== TBCC – Tubulin folding cofactor C in Gallus gallus [A0A3Q2UCK3] ==

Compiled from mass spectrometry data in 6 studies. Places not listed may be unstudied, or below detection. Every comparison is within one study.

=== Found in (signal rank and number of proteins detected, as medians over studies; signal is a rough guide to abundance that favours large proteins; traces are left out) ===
* brain | #1100 of 6300 (1 study)
* bursa of Fabricius (Gallus gallus with Reticuloendotheliosis virus) | #1300 of 5600 (1 study)
* chondrogenic micromass culture | #1300 of 5900 (1 study)
* midbrain | #1300 of 5800 (1 study)
* DT40 cells | #1300 of 4100 (1 study)
* liver | #2300 of 5300 (1 study)